## SERPINE1 (Plasminogen activator inhibitor 1), Homo sapiens (entries 1 to 215 of 647)

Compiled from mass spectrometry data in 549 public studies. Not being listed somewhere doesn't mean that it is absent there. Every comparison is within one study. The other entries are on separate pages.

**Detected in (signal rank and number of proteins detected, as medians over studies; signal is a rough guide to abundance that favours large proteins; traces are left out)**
blood outgrowth endothelial cells	no. 64 of 8300 (1 study)
liver endothelial cells	no. 110 of 8400 (1 study)
dermal lymphatic endothelial cells	no. 90 of 4600 (1 study)
brain endothelial cells	no. 150 of 8500 (1 study)
endothelial cells	no. 110 of 4300 (1 study)
cardiac endothelial cells	no. 160 of 8400 (1 study)
lung microvascular endothelial cells	no. 140 of 4600 (1 study)
astrocytes (Homo sapiens with Human immunodeficiency virus 1 with Severe acute respiratory syndrome coronavirus 2)	no. 160 of 5600 (1 study)
astrocytes (Homo sapiens with Severe acute respiratory syndrome coronavirus 2)	no. 170 of 5600 (1 study)
kidney endothelial cells	no. 210 of 8500 (1 study)
renal proximal tubular epithelial cells	no. 200 of 7500 (1 study)
endothelial colony forming cells	no. 220 of 8300 (1 study)
coronary artery endothelial cells	no. 150 of 3900 (4 studies, 9 to 260)
lung endothelial cells	no. 230 of 8500 (1 study)
renal proximal tubular epithelial cells (Homo sapiens with BK polyomavirus)	no. 220 of 7500 (1 study)
placenta barrier model	no. 230 of 7000 (1 study)
iPSC-derived endothelial cells	no. 230 of 6700 (1 study)
endometrial stromal cells	no. 100 of 1300 (1 study)
trophectoderm stem cells	no. 180 of 3000 (1 study)
amniotic fluid	no. 150 of 1700 (2 studies, 130 to 170)
HUVEC	no. 290 of 6000 (7 studies, 38 to 430)
H226 cells	no. 210 of 3100 (1 study)
cholangiocytes	no. 340 of 7500 (1 study)
aortic endothelial cells	no. 330 of 6100 (2 studies, 160 to 490)
ECRF24 cells	no. 250 of 3300 (1 study)
WI-38 cells	no. 220 of 2500 (1 study)
valve interstitial cells	no. 400 of 7600 (1 study)
kidney tubular epithelial cells	no. 450 of 9200 (1 study)
IMR-90 cells	no. 420 of 7500 (1 study)
hepatic stellate cells	no. 400 of 6400 (1 study)
coronary artery smooth muscle cells	no. 310 of 3600 (2 studies, 290 to 320)
SNU-387 cells	no. 440 of 6300 (2 studies, 200 to 670)
bone marrow mesenchymal stem cells	no. 360 of 4000 (3 studies, 220 to 720)
internal thoracic artery endothelial cells	no. 310 of 3000 (1 study)
cardiac fibroblasts	no. 330 of 3200 (2 studies, 83 to 580)
EA.hy926 cells	no. 560 of 7900 (2 studies, 350 to 760)
umbilical vein endothelial cells	no. 460 of 4100 (6 studies, 100 to 2400)
liver spheroids	no. 600 of 5900 (1 study)
inner annulus fibrosus	no. 260 of 970 (1 study)
surgical drain fluid	no. 350 of 1700 (1 study)
NP/inner annulus fibrosus	no. 270 of 990 (1 study)
MRC-5 cells	no. 520 of 3500 (3 studies, 410 to 1400)
3D bone model	no. 510 of 3300 (1 study)
astrocytes	no. 620 of 4800 (2 studies, 210 to 1000)
gingival epithelial cells	no. 310 of 1100 (1 study)
HPNE cells	no. 500 of 2600 (2 studies, 67 to 930)
liver sinusoidal endothelial cells	no. 810 of 6800 (1 study)
myoblasts (Homo sapiens with Zika virus)	no. 560 of 3300 (1 study)
nucleus pulposus	no. 300 of 830 (1 study)
BJ-5ta cells	no. 840 of 6400 (1 study)
MRC-5 cells (Homo sapiens with Simian adenovirus Y25 with Severe acute respiratory syndrome coronavirus 2)	no. 810 of 5900 (1 study)
HMEC-1 cells	no. 620 of 3300 (1 study)
tumor pericytes	no. 820 of 5600 (1 study)
outer annulus fibrosus	no. 430 of 1500 (1 study)
hTERT RPE-1 cells	no. 940 of 7100 (3 studies, 420 to 1300)
RKO cells	no. 840 of 5600 (8 studies, middle half 700 to 1000)
gingival fibroblasts (Homo sapiens with Human alphaherpesvirus 1)	no. 810 of 5200 (1 study)
RPTEC/TERT1 cells	no. 650 of 3300 (2 studies, 290 to 1000)
SK-N-SH cells (Homo sapiens with Severe acute respiratory syndrome coronavirus 2)	no. 770 of 4600 (1 study)
LX-2 cells	no. 970 of 7300 (2 studies, 810 to 1100)
femoral artery	no. 700 of 3600 (1 study)
AC16 cells (Homo sapiens with Severe acute respiratory syndrome coronavirus 2)	no. 780 of 4400 (1 study)
ARPE-19 cells	no. 970 of 6600 (2 studies, 650 to 1300)
pleura	no. 890 of 5500 (1 study)
platelets	no. 700 of 3300 (6 studies, 310 to 1800)
WPMY-1 cells	no. 690 of 3100 (1 study)
hTERT-BJ-5ta fibroblasts	no. 610 of 2300 (1 study)
adipose-derived stem cells	no. 710 of 3100 (1 study)
bone marrow stromal stem cells	no. 780 of 3700 (1 study)
BJ fibroblasts	no. 650 of 2500 (1 study)
myoblasts	no. 680 of 2700 (2 studies, 650 to 720)
ES-2 cells	no. 920 of 4800 (1 study)
blood platelets	no. 680 of 2600 (4 studies, 480 to 970)
epidermal keratinocytes	no. 620 of 2100 (2 studies, 520 to 710)
A1847 cells	no. 890 of 4400 (1 study)
mural thrombus	no. 560 of 1700 (1 study)
HFE145 cells	no. 670 of 2400 (1 study)
peripheral blood mononuclear cells	no. 1100 of 6300 (3 studies, 850 to 3200)
RPE1 cells	no. 800 of 3000 (5 studies, 460 to 1100)
BT40 cells	no. 990 of 4600 (1 study)
Hs68 cells	no. 500 of 1200 (1 study)
drain fluid	no. 580 of 1500 (1 study)
HFF-1 cells (Homo sapiens with Human betaherpesvirus 5)	no. 1100 of 5100 (1 study)
SCC61 cells	no. 890 of 3300 (1 study)
bone marrow-derived mesenchymal stromal cells	no. 400 of 650 (1 study)
urothelial cells	no. 1400 of 7500 (1 study)
SGBS preadipocytes	no. 810 of 2600 (1 study)
DKFZ-BT40 cells	no. 1200 of 5600 (1 study)
sonicate fluid	no. 830 of 2700 (1 study)
osteoblasts	no. 1300 of 7100 (1 study)
dermal fibroblasts	no. 1200 of 5300 (8 studies, middle half 780 to 1700)
HFF-1 cells (Homo sapiens with Monkeypox virus)	no. 890 of 3000 (1 study)
SW480 cells	no. 1400 of 7200 (4 studies, 180 to 5200)
urothelial cells (Homo sapiens with BK polyomavirus)	no. 1400 of 7500 (1 study)
bile	no. 740 of 2000 (2 studies, 670 to 820)
TIG-3 cells	no. 1400 of 6700 (1 study)
pericytes (Homo sapiens with Human immunodeficiency virus 1 with Severe acute respiratory syndrome coronavirus 2)	no. 1400 of 6500 (1 study)
blood serum	no. 510 of 890 (2 studies, 290 to 720)
olfactory neuroepithelial cells	no. 930 of 2900 (1 study)
HFF-1 cells	no. 1200 of 4700 (4 studies, 350 to 2200)
U-87 MG cells	no. 1500 of 7400 (3 studies, 1100 to 1700)
fibroblasts	no. 1300 of 5700 (6 studies, 790 to 3100)
HFFF-TERT fibroblasts (Homo sapiens with Human betaherpesvirus 5)	no. 1400 of 6200 (1 study)
786-O cells	no. 650 of 1400 (2 studies, 150 to 1100)
triple-negative breast cancer cells	no. 850 of 2300 (1 study)
mesenchymal stem cells	no. 1200 of 4800 (4 studies, 260 to 1900)
iPSC-derived astrocytes	no. 1500 of 6900 (3 studies, 330 to 3000)
pericytes (Homo sapiens with Severe acute respiratory syndrome coronavirus 2)	no. 1500 of 6500 (1 study)
SK-HEP-1 cells	no. 1100 of 3600 (1 study)
brain microvascular endothelial cells	no. 1300 of 4900 (5 studies, 1100 to 1800)
aortic smooth muscle cells	no. 1300 of 5300 (1 study)
hCMEC/D3 cells	no. 1400 of 5500 (2 studies, 990 to 1800)
H1792 cells	no. 1000 of 2900 (1 study)
RCC4 cells	no. 1500 of 6300 (1 study)
articular chondrocytes	no. 510 of 730 (1 study)
carotid atherosclerotic plaque	no. 1300 of 4400 (1 study)
SUM159PT cells	no. 1500 of 6000 (4 studies, 620 to 2100)
myospheres	no. 960 of 2500 (1 study)
pericytes	no. 1600 of 6500 (1 study)
hepatocyte spheroids	no. 1100 of 3200 (3 studies, 900 to 1700)
CuFi-5 cells	no. 1200 of 3700 (1 study)
LM2 cells	no. 1700 of 7400 (1 study)
carotid artery	no. 930 of 2200 (1 study)
H1299 cells	no. 1800 of 7500 (2 studies, 980 to 2500)
U251 cells	no. 1400 of 4500 (2 studies, 1200 to 1500)
A549 cells (Homo sapiens with Influenza B virus)	no. 1500 of 5300 (1 study)
organotypic epidermis	no. 1700 of 6700 (1 study)
brown adipocytes	no. 1200 of 3100 (1 study)
bronchial epithelial cells (Homo sapiens with Severe acute respiratory syndrome coronavirus 2)	no. 1500 of 5400 (1 study)
bone marrow mesenchymal stromal cells	no. 1500 of 4800 (2 studies, 1200 to 1700)
A549 cells (Homo sapiens with Severe acute respiratory syndrome coronavirus 2)	no. 1400 of 4500 (3 studies, 1300 to 3500)
A549 cells (Homo sapiens with Simian adenovirus Y25 with Severe acute respiratory syndrome coronavirus 2)	no. 1700 of 6400 (1 study)
intervertebral disc	no. 820 of 1400 (1 study)
placental villi	no. 1300 of 3200 (1 study)
Panc-1 cells	no. 1800 of 5900 (7 studies, 910 to 3500)
KGN cells	no. 1500 of 4200 (2 studies, 580 to 2500)
Tig120 fibroblasts	no. 1400 of 3500 (1 study)
amnion	no. 1100 of 2100 (1 study)
A549 cells	no. 1900 of 6400 (21 studies, middle half 1400 to 3100)
SNU-423 cells	no. 1900 of 6600 (1 study)
placental villi (Homo sapiens with Zika virus)	no. 1400 of 3200 (1 study)
skin fibroblasts	no. 1500 of 4100 (8 studies, middle half 790 to 2000)
glioblastoma cells	no. 1900 of 6400 (3 studies, 1200 to 3600)
N/TERT-1 keratinocytes	no. 2000 of 6900 (1 study)
HepAD38 cells	no. 1600 of 4400 (1 study)
cancer-associated fibroblasts	no. 2000 of 6700 (2 studies, 930 to 3100)
foreskin fibroblasts	no. 1800 of 5100 (2 studies, 1300 to 2200)
keratinocytes	no. 1500 of 3700 (2 studies, 980 to 2000)
HGEK-16 gingival keratinocytes (Homo sapiens with Aggregatibacter actinomycetemcomitans)	no. 1400 of 3300 (1 study)
HK-2 cells (Homo sapiens with Severe acute respiratory syndrome coronavirus 2)	no. 1600 of 4300 (1 study)
HT-1080 cells	no. 2000 of 6600 (4 studies, 740 to 4900)
Huh7 cells (Homo sapiens with SARS coronavirus)	no. 2000 of 6500 (1 study)
A549-ACE2 cells (Homo sapiens with Severe acute respiratory syndrome-related coronavirus)	no. 1900 of 5700 (1 study)
GAMG cells	no. 2100 of 7000 (2 studies, 1700 to 2400)
primary hepatocytes	no. 1800 of 5400 (2 studies, 1800 to 1900)
dermal microvascular endothelial cells	no. 2000 of 6700 (2 studies, 510 to 3600)
bronchial epithelial cells (Homo sapiens with Severe acute respiratory syndrome-related coronavirus)	no. 1900 of 5400 (1 study)
HGEK-16 gingival keratinocytes (Homo sapiens with Aggregatibacter aphrophilus with Aggregatibacter actinomycetemcomitans)	no. 1500 of 3300 (1 study)
iPSC-derived astrocytes (Homo sapiens with JC polyomavirus)	no. 2300 of 7600 (1 study)
intracellular in epithelial cells (Pseudomonas aeruginosa with Homo sapiens)	no. 1700 of 4200 (1 study)
fibroblasts (Homo sapiens with Human betaherpesvirus 5)	no. 2200 of 6900 (1 study)
SK-OV-3 cells	no. 1900 of 4900 (1 study)
CHME3 cells	no. 1600 of 3800 (1 study)
MDA-MB-436 cells	no. 1100 of 1600 (1 study)
HMC3 cells	no. 2400 of 8100 (2 studies, 1100 to 3700)
A549-ACE2 cells	no. 2100 of 5700 (1 study)
bone marrow mesenchymal progenitor cells	no. 1600 of 3500 (1 study)
decidua	no. 1200 of 1900 (1 study)
HGEK-16 gingival keratinocytes	no. 1500 of 3100 (1 study)
SCC13 cells	no. 1800 of 4400 (1 study)
H1975 cells	no. 1500 of 3000 (1 study)
MDA-MB-231 cells	no. 2000 of 4900 (25 studies, middle half 1100 to 2400)
podocytes	no. 1500 of 2700 (2 studies, 1400 to 1500)
HGEK-16 gingival keratinocytes (Homo sapiens with Aggregatibacter aphrophilus)	no. 1600 of 3300 (1 study)
OECM-1 cells	no. 2300 of 6700 (1 study)
A549-ACE2 cells (Homo sapiens with Severe acute respiratory syndrome coronavirus 2)	no. 2100 of 5400 (2 studies, 1700 to 2500)
A549 cells (Homo sapiens with Influenza A virus)	no. 2500 of 7100 (4 studies, 640 to 5500)
HFFF-TERT fibroblasts (Homo sapiens with Vaccinia virus)	no. 2500 of 6900 (2 studies, 2000 to 2900)
infrarenal aorta	no. 1400 of 2300 (1 study)
metastatic pancreatic ductal adenocarcinoma tumor	no. 2500 of 7000 (1 study)
osteosarcoma cells	no. 2500 of 7100 (1 study)
HepG2 cells	no. 2500 of 7200 (11 studies, middle half 2200 to 4100)
Huh7 cells (Homo sapiens with MERS coronavirus)	no. 2500 of 6900 (1 study)
granulosa cells	no. 2200 of 5200 (2 studies, 1200 to 3100)
Huh7 cells	no. 2700 of 7900 (6 studies, 1300 to 5400)
bronchial epithelial cells	no. 2300 of 5500 (1 study)
iPSC-derived retinal pigment epithelium	no. 2700 of 7600 (1 study)
synovial fibroblasts	no. 2000 of 4100 (2 studies, 1400 to 2600)
HFFF2 cells (Homo sapiens with Human betaherpesvirus 5)	no. 2600 of 6800 (1 study)
OKF6/TERT1 cells	no. 2000 of 4100 (1 study)
skeletal muscle fibers	no. 1800 of 3200 (1 study)
Hs 578T cells	no. 2400 of 5600 (2 studies, 2000 to 2800)
cytotrophoblast progenitor cells	no. 1700 of 2900 (1 study)
T24 cells	no. 2900 of 7700 (2 studies, 2500 to 3200)
HFFF-TERT fibroblasts (Homo sapiens with human cytomegalovirus)	no. 2500 of 5800 (1 study)
retinal pigment epithelium	no. 2800 of 7100 (1 study)
BLM cells	no. 2900 of 7700 (1 study)
embryoid bodies	no. 3200 of 9000 (1 study)
N/TERT keratinocytes	no. 2300 of 4700 (1 study)
liver	no. 2400 of 5100 (4 studies, 2100 to 4800)
dental pulp stem cells	no. 2200 of 4400 (1 study)
mesangial cells	no. 2900 of 6800 (1 study)
HFFF-TERT fibroblasts	no. 2900 of 6900 (2 studies, 1800 to 4000)
1321N1 cells	no. 3700 of 11000 (1 study)
iPSC-derived myoblasts	no. 2700 of 5700 (1 study)
luminal progenitor cells	no. 2700 of 5800 (1 study)
Patu-T cells	no. 1900 of 2800 (1 study)
OVCAR-8 cells	no. 2800 of 6300 (2 studies, 1600 to 4100)
2102Ep cells	no. 2000 of 3200 (1 study)
H4 cells	no. 2600 of 5100 (1 study)
1BR3-hTERT cells	no. 3100 of 7400 (1 study)
aortic valve	no. 2300 of 3800 (1 study)
myotubes	no. 2300 of 3700 (2 studies, 1300 to 3200)
fibroblasts (Homo sapiens with Murine respirovirus)	no. 3200 of 7300 (1 study)
HFFF2 cells	no. 3100 of 6700 (1 study)